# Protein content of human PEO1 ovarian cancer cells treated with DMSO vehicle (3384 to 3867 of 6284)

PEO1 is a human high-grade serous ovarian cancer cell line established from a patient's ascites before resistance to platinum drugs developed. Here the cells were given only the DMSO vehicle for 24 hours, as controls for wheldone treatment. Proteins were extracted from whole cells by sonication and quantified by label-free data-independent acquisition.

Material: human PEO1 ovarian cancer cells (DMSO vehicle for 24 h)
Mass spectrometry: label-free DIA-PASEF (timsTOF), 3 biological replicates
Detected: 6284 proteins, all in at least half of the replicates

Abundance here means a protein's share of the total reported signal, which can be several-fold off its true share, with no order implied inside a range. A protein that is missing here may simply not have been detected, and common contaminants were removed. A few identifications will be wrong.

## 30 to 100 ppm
AAMP
AARSD1
ABCB8
ABRACL
ACSL5
ACTR8
ADAM15
ADGRL2
ADI1
AGTRAP
AKAP1
AKR7A2
ALDH1L2
ALG6
ANAPC10
ANAPC16
ANAPC5
ANKRD46
AP2A2
APOE
APOL2
ARFGAP2
ARFGEF2
ARFIP1
ARHGAP17
ARHGEF1
ARMCX2
ARMCX3
ARMT1
ARPC1A
ARPC5
ASF1A
ATAD5
ATP11B
ATP6V1C1
ATPAF2
B3GALT6
B3GLCT
B4GALT7
BABAM2
BAG3
BCL7C
BIRC5
BOLA1
BPNT1
C19orf47
C3
CA2
CAMSAP2
CAP2
CAPN2
CARD19
CBX8
CC2D2A
CCDC6
CCNL1
CCZ1B/CCZ1
CD46
CDCP1
CDK5
CEBPZOS
CENPE
CENPF
CENPT
CENPV
CEP55
CEP63
CGGBP1
CHD7
CHDH
CHLSN
CHMP4B
CHPF
CHTOP
CIB1
CKAP2L
CLASP2
CLIP1
CLK2
CLNS1A
CLUH
CMTR1
CNBP
CNOT1
CNPY3
COL4A2
COMMD3
COPS3
COPS5
CPVL
CRACD
CRK
CSK
CSNK1E
CSNK1G3
CSNK2B
CSRP2
CTPS2
CUL4A
CUX1
CWF19L1
CYB561D2
CYP2S1
DCAKD
DCTN1
DHX29
DIPK1A
DMAC2L
DNAJB6
DNAJC16
DOCK7
DPH5
DUSP12
DUSP3
DYNC1LI1
ECHDC1
EDC3
EDEM3
EEF1E1
EIF4A2
EIF4H
ELL
EML2
ENAH
ENO3
EPHB4
EPS8L2
ERAP2
ERCC3
ETFDH
ETNK1
EXOC1
EXOC7
EXOSC1
EXTL2
EZH2
FAM20B
FAM3A
FANCI
FARSA
FAT2
FBN1
FIBP
FLYWCH2
FOXRED1
FXR2
FYTTD1
GABARAPL2
GALNT14
GALNT6
GAPVD1
GLMP
GLOD4
GMDS
GNPTAB
GNPTG
GOLGA7
GOSR1
GPAM
GPATCH4
GPHN
GPR89A/GPR89B
GRN
GSTZ1
GTF2B
GTF3C5
H3-3A
HEATR3
HELZ2
HEMK2
HIRA
HMGA2
HOMER3
HSPBP1
HTATSF1
IBTK
IGF1R
IGSF8
IL6ST
IMUP
INIP
INTS13
INTS2
INTS4
INTS7
ITM2C
ITSN2
KAT5
KAT7
KCTD5
KDM6A
KEAP1
KIFBP
KIFC1
KLK6
KNOP1
KPNA6
KSR1
LAMTOR5
LARS1
LEMD2
LIG3
LLGL2
LMF1
LPCAT2
LRBA
LRCH1
LRRC1
LSM14A
MAP2K2
MAP3K20
MAP3K4
MAP3K7
MAP7D1
MAPK3
MATN2
MB21D2
MBD3
MBOAT2
MCEE
MCM3AP
MCUB
MECR
MET
METTL17
MICU2
MID1
MLF2
MOCS2
MRI1
MRPL33
MRPL34
MT-CYB
MT-ND1
MTO1
MTOR
MTR
MUS81
MVD
MYH7
NCAPG2
NCBP2
NCBP3
NDUFB8
NDUFV3
NECAP1
NES
NFYC
NMNAT1
NOMO2
NOSIP
NOTCH2
NR2C2AP
NRDC
NRP1
NSMCE1
NT5C3B
NTHL1
NUBP2
NUCKS1
OAS3
OBSL1
OCLN
OGDHL
OGT
ORC4
OSBP
OTULINL
PAK4
PALLD
PAPSS1
PATJ
PATL1
PAX8
PBK
PCLAF
PCLO
PCM1
PCYOX1L
PDCD2L
PDCD4
PDCD5
PDCD7
PDF
PDK3
PDLIM5
PDSS1
PEX1
PEX6
PFDN1
PGM2
PGM3
PGP
PHF2
PHPT1
PIGQ
PKP4
PLAUR
PLCB4
PMM2
PNPO
POFUT2
POLD1
POLE
POLR1D
POLR2E
POMGNT1
POP7
POU2F1
PPCS
PPP1R13L
PPP2R2A
PPP4R2
PPWD1
PRIM1
PRKCA
PRPSAP2
PSEN1
PSMG1
PTBP2
PTPN11
PTPN14
PTPN23
PTRH1
PXMP2
PXN
PYCR3
PYGL
QSOX2
QTRT1
R3HCC1L
RAB34
RAB9B
RAC3
RAD18
RB1CC1
RBIS
RBM15B
RBM6
REPIN1
REXO2
RFC2
RFC5
RINT1
RIOX2
RNF169
RNF40
RO60
RPA1
RPA2
RPP25L
RPP30
RPP40
RPRD1A
RPRD2
RPS6KA3
RPTOR
RPUSD3
RRAGA
RRP36
RTF2
RUFY1
RUFY2
RUSF1
SAP130
SAR1B
SEC16A
SEC23B
SEC23IP
SEC24B
SELENOT
SEMA3B
SERPINB6
SEZ6L2
SFT2D2
SH2D4A
SLC25A15
SLC26A2
SLC30A6
SLC4A1AP
SLC5A6
SMAD5
SMARCA1
SMC6
SNX25
SNX5
SORBS3
SORD
SPAG9
SPART
SPG7
SPOUT1
SRD5A3
STAG1
STAU2
STING1
STK33
STRN
STRN3
STX12
STX17
STX8
SYMPK
TAF2
TAOK1
TAPT1
TARBP2
TASOR
TERF2
TES
TFCP2
TGFBR1
THG1L
TIGAR
TIMM10B
TIMM21
TIPRL
TMEM161A
TMEM38B
TMUB2
TNKS1BP1
TOLLIP
TOMM7
TOP3A
TOR1B
TP53I3
TPRG1L
TRAPPC3
TRIM24
TRIM58
TRIM59
TRIP13
TRMT1
TRMT11
TRMT2B
TRMT6
TRPS1
TRUB2
TSG101
TSSC4
TTC1
TUBGCP2
TVP23B
TXNDC9
UBA2
UBA3
UBE2C
UBE2S
UBE3A
UBLCP1
UGDH
UGGT2
UNC45A
UQCC3
URB2
USP10
USP22
USP24
VKORC1L1
VPS33A
VPS53
VTA1
WDR48
WDR55
WDR6
WDR73
WRAP53
WWC2
XPO5
XYLT2
YIF1B
YJU2B
ZBTB7B
ZCCHC3
ZDHHC3
ZDHHC5
ZMYM3
ZNF462
ZNF512B
ZNF574
ZNF592
ZNF770
ZNF800
ZRSR2